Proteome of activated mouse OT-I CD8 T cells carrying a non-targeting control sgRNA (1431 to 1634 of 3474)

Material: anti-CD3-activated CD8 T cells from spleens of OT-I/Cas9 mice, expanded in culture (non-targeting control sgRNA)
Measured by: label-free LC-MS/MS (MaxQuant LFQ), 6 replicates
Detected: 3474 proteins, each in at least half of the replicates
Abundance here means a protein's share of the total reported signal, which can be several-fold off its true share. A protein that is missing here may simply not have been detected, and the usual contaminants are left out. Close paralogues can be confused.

Transcriptional repressor p66-beta (Gatad2b): 94 ppm; Mitochondrial import inner membrane translocase subunit TIM16 (Pam16): 94 ppm; Arf-GAP domain and FG repeat-containing protein 1 (Agfg1): 94 ppm; Very-long-chain 3-oxoacyl-CoA reductase (Hsd17b12): 94 ppm; Malignant T-cell-amplified sequence 1 (Mcts1): 94 ppm; Serine/threonine-protein phosphatase PP1-beta catalytic subunit (Ppp1cb): 94 ppm; Alanyl-tRNA editing protein Aarsd1 (Aarsd1): 94 ppm; Eukaryotic translation initiation factor 2-alpha kinase 3 (Eif2ak3): 94 ppm, detected in 4 of 6; Protein LYRIC (Mtdh): 94 ppm; Pleckstrin (Plek): 93 ppm; Ras GTPase-activating-like protein IQGAP2 (Iqgap2): 93 ppm; TNFAIP3-interacting protein 1 (Tnip1): 93 ppm; NADH dehydrogenase [ubiquinone] 1 alpha subcomplex subunit 6 (Ndufa6): 93 ppm; Serine/threonine-protein phosphatase 6 regulatory ankyrin repeat subunit B (Ankrd44): 93 ppm; Serine/threonine-protein phosphatase 2A 55 kDa regulatory subunit B alpha isoform (Ppp2r2a): 93 ppm; GTP:AMP phosphotransferase AK3, mitochondrial (Ak3): 93 ppm; 45 kDa calcium-binding protein (Sdf4): 93 ppm; Sequestosome-1 (Sqstm1): 93 ppm; Sterol-4-alpha-carboxylate 3-dehydrogenase, decarboxylating (Nsdhl): 93 ppm.
Alpha-soluble NSF attachment protein (Napa): 92 ppm; Ubiquitin-fold modifier 1 (Ufm1): 92 ppm; Probable ATP-dependent RNA helicase DDX56 (Ddx56): 92 ppm; Vesicle-associated membrane protein-associated protein B (Vapb): 92 ppm; Protein mago nashi homolog (Magoh/Magohb): 92 ppm; Transport and Golgi organization protein 1 homolog (Mia3): 92 ppm; Stalled ribosome sensor GCN1 (Gcn1): 92 ppm; Ras-related protein Rab-21 (Rab21): 92 ppm; SWI/SNF-related matrix-associated actin-dependent regulator of chromatin subfamily D member 2 (Smarcd2): 92 ppm; Splicing factor 45 (Rbm17): 92 ppm; Abl interactor 1 (Abi1): 92 ppm; 6-phosphogluconolactonase (Pgls): 92 ppm; Interleukin enhancer-binding factor 3 (Ilf3): 92 ppm; Scaffold attachment factor B2 (Safb2): 92 ppm; Ubiquitin carboxyl-terminal hydrolase isozyme L3 (Uchl3/Uchl4): 92 ppm; Tyrosine-protein phosphatase non-receptor type 1 (Ptpn1): 91 ppm; N-alpha-acetyltransferase 25, NatB auxiliary subunit (Naa25): 91 ppm; Pre-mRNA-splicing factor SPF27 (Bcas2): 91 ppm; Probable U3 small nucleolar RNA-associated protein 11 (Utp11): 91 ppm.
Reticulocalbin-2 (Rcn2): 91 ppm; HIRA-interacting protein 3 (Hirip3): 90 ppm; 26S proteasome non-ATPase regulatory subunit 14 (Psmd14): 90 ppm; Pyrroline-5-carboxylate reductase 3 (Pycr3): 90 ppm; Protein Niban 1 (Niban1): 90 ppm; Protein PRRC2A (Prrc2a): 90 ppm; Glycylpeptide N-tetradecanoyltransferase 1 (Nmt1): 90 ppm; Ras-related protein Rab-27A (Rab27a): 90 ppm; Tubulin alpha-1C chain (Tuba1c): 90 ppm; Charged multivesicular body protein 2a (Chmp2a): 90 ppm; DNA-directed RNA polymerase II subunit RPB1 (Polr2a): 90 ppm; Catalase (Cat): 90 ppm; Enhancer of mRNA-decapping protein 4 (Edc4): 90 ppm; Nucleolar protein 6 (Nol6): 90 ppm; Ribosome biogenesis protein NSA2 homolog (Nsa2): 90 ppm; Lymphocyte antigen 6C2 (Ly6c2/Ly6c1): 89 ppm; Peptidyl-prolyl cis-trans isomerase NIMA-interacting 4 (Pin4): 89 ppm; Emerin (Emd): 89 ppm; 5-hydroxymethyl-dUMP N-hydrolase (Dnph1): 89 ppm.
Lanosterol 14-alpha demethylase (Cyp51a1): 89 ppm; A-kinase anchor protein 8 (Akap8): 89 ppm; THUMP domain-containing protein 1 (Thumpd1): 89 ppm; Guanylate-binding protein 3 (Gbp3): 89 ppm; DNA mismatch repair protein Msh2 (Msh2): 89 ppm; BolA-like protein 1 (Bola1): 89 ppm; ATP-dependent translocase ABCB1 (Abcb1b/Abcb1a): 88 ppm; Cyclin-dependent kinase inhibitor 1 (Cdkn1a): 88 ppm; Adenosine kinase (Adk): 88 ppm; Cullin-associated NEDD8-dissociated protein 1 (Cand1): 88 ppm; Chloride intracellular channel protein 4 (Clic4): 88 ppm; 3-beta-hydroxysteroid-Delta(8),Delta(7)-isomerase (Ebp): 88 ppm; Ribonucleoside-diphosphate reductase large subunit (Rrm1): 88 ppm; Tyrosine-protein phosphatase non-receptor type 2 (Ptpn2): 88 ppm; Mothers against decapentaplegic homolog 3 (Smad3): 88 ppm; SWI/SNF-related matrix-associated actin-dependent regulator of chromatin subfamily A member 4 (Smarca4): 88 ppm; D-beta-hydroxybutyrate dehydrogenase, mitochondrial (Bdh1): 88 ppm; Regulation of nuclear pre-mRNA domain-containing protein 1B (Rprd1b): 88 ppm; BOS complex subunit NCLN (Ncln): 88 ppm.
Nucleolar complex protein 2 homolog (Noc2l): 88 ppm; N-alpha-acetyltransferase 15, NatA auxiliary subunit (Naa15): 87 ppm; DDB1- and CUL4-associated factor 13 (Dcaf13): 87 ppm; Vesicle-associated membrane protein 8 (Vamp8): 87 ppm, detected in 5 of 6; Heme oxygenase 2 (Hmox2): 87 ppm; Histone acetyltransferase type B catalytic subunit (Hat1): 87 ppm; Clustered mitochondria protein homolog (Cluh): 87 ppm; Splicing factor 3B subunit 4 (Sf3b4): 87 ppm; Mitochondrial proton/calcium exchanger protein (Letm1): 87 ppm; DNA mismatch repair protein Msh6 (Msh6): 87 ppm; COP9 signalosome complex subunit 8 (Cops8): 87 ppm; High mobility group protein B3 (Hmgb3): 87 ppm; V-type proton ATPase subunit E 1 (Atp6v1e1): 87 ppm; Serine/threonine-protein kinase OSR1 (Oxsr1): 87 ppm; Calpain-1 catalytic subunit (Capn1): 87 ppm; Survival of motor neuron-related-splicing factor 30 (Smndc1): 87 ppm; Acyl-protein thioesterase 1 (Lypla1): 87 ppm; WD repeat-containing protein 5 (Wdr5): 87 ppm; Purine nucleoside phosphorylase (Pnp): 86 ppm.
Protein phosphatase inhibitor 2 (Ppp1r2): 86 ppm, detected in 5 of 6; Peptidyl-prolyl cis-trans isomerase-like 3 (Ppil3): 86 ppm; SWI/SNF complex subunit SMARCC2 (Smarcc2): 86 ppm; Probable ATP-dependent RNA helicase DDX27 (Ddx27): 86 ppm; Leucyl-cystinyl aminopeptidase (Lnpep): 86 ppm; Spliceosome-associated protein CWC27 homolog (Cwc27): 86 ppm; 26S proteasome non-ATPase regulatory subunit 9 (Psmd9): 86 ppm; Sorting nexin-2 (Snx2): 86 ppm; Z-DNA-binding protein 1 (Zbp1): 86 ppm; Nitric oxide synthase-interacting protein (Nosip): 86 ppm; Ubiquitin-like protein 4A (Ubl4a): 85 ppm; FXYD domain-containing ion transport regulator 5 (Fxyd5): 85 ppm; A-kinase anchor protein 13 (Akap13): 85 ppm; Tetratricopeptide repeat protein 1 (Ttc1): 85 ppm; Ran-binding protein 3 (Ranbp3): 85 ppm; AP-2 complex subunit alpha-2 (Ap2a2): 85 ppm; GTPase IMAP family member 1 (Gimap1): 85 ppm; Mitochondrial import inner membrane translocase subunit Tim9 (Timm9): 85 ppm; E3 ubiquitin-protein ligase CBL-B (Cblb): 85 ppm.
La-related protein 7 (Larp7): 85 ppm; Kinesin-like protein KIF20A (Kif20a): 85 ppm; Copine-1 (Cpne1): 84 ppm; Sec1 family domain-containing protein 1 (Scfd1): 84 ppm; Twinfilin-1 (Twf1): 84 ppm; tRNA (guanine(6)-N(2))-methyltransferase THUMP3 (Thumpd3): 84 ppm; Receptor-interacting serine/threonine-protein kinase 3 (Ripk3): 84 ppm; Outer mitochondrial transmembrane helix translocase (Atad1): 84 ppm; Tricarboxylate transport protein, mitochondrial (Slc25a1): 84 ppm; ADP-ribosylation factor 1 (Arf1/Arf3/Arf2): 84 ppm; Lactoylglutathione lyase (Glo1): 84 ppm; Mitochondrial-processing peptidase subunit alpha (Pmpca): 84 ppm; Nucleolar protein 10 (Nol10): 84 ppm; Transmembrane protein 263 (Tmem263): 84 ppm; UMP-CMP kinase 2, mitochondrial (Cmpk2): 84 ppm, detected in 3 of 6; Transcriptional repressor p66 alpha (Gatad2a): 84 ppm; Methionine adenosyltransferase 2 subunit beta (Mat2b): 84 ppm; Nuclear pore membrane glycoprotein 210 (Nup210): 83 ppm; Ubiquitin-like protein ISG15 (Isg15): 83 ppm.
Protein Red (Ik): 83 ppm; Phosphoinositide 3-kinase adapter protein 1 (Pik3ap1): 83 ppm; Steroid receptor RNA activator 1 (Sra1): 83 ppm; Mitochondrial antiviral-signaling protein (Mavs): 83 ppm; COP9 signalosome complex subunit 7a (Cops7a): 83 ppm; Ubiquitin-conjugating enzyme E2 J1 (Ube2j1): 83 ppm; Spectrin beta chain, non-erythrocytic 1 (Sptbn1): 83 ppm; Symplekin (Sympk): 83 ppm; EKC/KEOPS complex subunit Lage3 (Lage3): 83 ppm, detected in 4 of 6; T-cell surface glycoprotein CD3 zeta chain (Cd247): 82 ppm; Tyrosine-protein kinase CSK (Csk): 82 ppm; Antiviral innate immune response receptor RIG-I (Rigi): 82 ppm; Nuclear cap-binding protein subunit 2 (Ncbp2): 82 ppm; Nucleolar complex protein 3 homolog (Noc3l): 82 ppm; Vesicle transport through interaction with t-SNAREs homolog 1B (Vti1b): 82 ppm; AP-1 complex subunit mu-1 (Ap1m1): 82 ppm; Inositol monophosphatase 2 (Impa2): 82 ppm; Microtubule-associated protein 1S (Map1s): 82 ppm; Proto-oncogene c-Rel (Rel): 82 ppm.
Pyruvate dehydrogenase protein X component, mitochondrial (Pdhx): 81 ppm; Coiled-coil domain-containing protein 124 (Ccdc124): 81 ppm; Volume-regulated anion channel subunit LRRC8C (Lrrc8c): 81 ppm; Mitochondrial import inner membrane translocase subunit TIM44 (Timm44): 81 ppm; Inducible T-cell costimulator (Icos): 81 ppm, detected in 3 of 6; Lymphocyte activation gene 3 protein (Lag3): 81 ppm; Exosome complex exonuclease RRP44 (Dis3): 81 ppm; Guanine nucleotide-binding protein G(i) subunit alpha-3 (Gnai3): 81 ppm, detected in 5 of 6; Centriolin (Cntrl): 81 ppm; FAS-associated factor 2 (Faf2): 80 ppm; U6 snRNA-associated Sm-like protein LSm2 (Lsm2): 80 ppm; Putative RNA-binding protein Luc7-like 1 (Luc7l): 80 ppm; 5'-3' exonuclease PLD3 (Pld3): 80 ppm; Phosducin-like protein 3 (Pdcl3): 80 ppm; AP-2 complex subunit mu (Ap2m1): 80 ppm; Signal transducing adapter molecule 1 (Stam): 80 ppm; Phosphatidylinositol 3,4,5-trisphosphate 5-phosphatase 1 (Inpp5d): 79 ppm; Rho GTPase-activating protein 30 (Arhgap30): 79 ppm; Histone deacetylase 2 (Hdac2): 79 ppm.
ATPase inhibitor, mitochondrial (Atp5if1): 79 ppm, detected in 5 of 6; MAP kinase-activated protein kinase 2 (Mapkapk2): 79 ppm; NPC intracellular cholesterol transporter 2 (Npc2): 79 ppm; Zinc finger CCCH domain-containing protein 11A (Zc3h11a): 79 ppm; Ethanolamine-phosphate cytidylyltransferase (Pcyt2): 79 ppm; Delta-aminolevulinic acid dehydratase (Alad): 79 ppm; RNA-binding protein 10 (Rbm10): 79 ppm; Polyglutamine-binding protein 1 (Pqbp1): 78 ppm; E3 ubiquitin-protein ligase HUWE1 (Huwe1): 78 ppm; Platelet-activating factor acetylhydrolase IB subunit alpha2 (Pafah1b2): 78 ppm; Alpha-2-macroglobulin receptor-associated protein (Lrpap1): 78 ppm; Cytochrome b-c1 complex subunit 8 (Uqcrq): 78 ppm; Protein PBDC1 (Pbdc1): 78 ppm; Phosphoenolpyruvate carboxykinase [GTP], mitochondrial (Pck2): 78 ppm; Ribosome biogenesis protein NOP53 (Nop53): 78 ppm; Transcription factor JunD (Jund): 78 ppm; GTP-binding protein 1 (Gtpbp1): 78 ppm; H/ACA ribonucleoprotein complex subunit 3 (Nop10): 78 ppm; Spliceosome associated factor 3, U4/U6 recycling protein (Sart3): 78 ppm.
Dihydropyrimidinase-related protein 1 (Crmp1): 78 ppm; ATP-dependent clpX-like chaperone, mitochondrial (Clpx): 78 ppm; Multifunctional procollagen lysine hydroxylase and glycosyltransferase LH3 (Plod3): 77 ppm; Protein SON (Son): 77 ppm; Microtubule-actin cross-linking factor 1, isoforms 1/2/3/4 (Macf1): 77 ppm; COP9 signalosome complex subunit 4 (Cops4): 77 ppm; Nuclear pore complex protein Nup54 (Nup54): 77 ppm; Neuroplastin (Nptn): 77 ppm, detected in 5 of 6; Vacuolar ATPase assembly protein VMA22 (Vma22): 77 ppm; Melanoma inhibitory activity protein 2 (Mia2): 77 ppm; Interleukin-12 receptor subunit beta-1 (Il12rb1): 77 ppm; Linker for activation of T-cells family member 1 (Lat): 77 ppm; Cyclin-dependent kinase 6 (Cdk6): 77 ppm; Pumilio homolog 3 (Pum3): 77 ppm.